**GMPPB – Mannose-1-phosphate guanylyltransferase catalytic subunit beta, Bos taurus**

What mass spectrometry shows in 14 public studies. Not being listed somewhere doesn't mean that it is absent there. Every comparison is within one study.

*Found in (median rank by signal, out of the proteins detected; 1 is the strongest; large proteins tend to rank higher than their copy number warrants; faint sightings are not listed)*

submandibular gland [no. 140 of 3100 (1 study)]
anterior pituitary [no. 600 of 3800 (1 study)]
rumen epithelium [no. 990 of 3000 (1 study)]
endometrial epithelial cells [no. 750 of 1700 (1 study)]
arcuate nucleus [no. 1200 of 4300 (1 study)]
blastocyst [no. 950 of 2300 (1 study)]
kidney [no. 1500 of 5200 (1 study)]
MDBK cells [no. 1200 of 3100 (1 study)]
MDBK cells (Bos taurus with Caprine alphaherpesvirus 1) [no. 1300 of 3100 (1 study)]
milk somatic cells [no. 940 of 1500 (1 study)]
corpus luteum [no. 1100 of 1700 (1 study)]
myoblasts [no. 1900 of 4800 (1 study)]
cumulus cells [no. 1300 of 2100 (1 study)]
testis [no. 2000 of 4400 (1 study)]
granulosa cells [no. 2700 of 4100 (1 study)]

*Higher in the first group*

pregnancy month >7 vs month 1-2 — corpus luteum of German Fleckvieh dairy cows — 1.6-fold (n=8)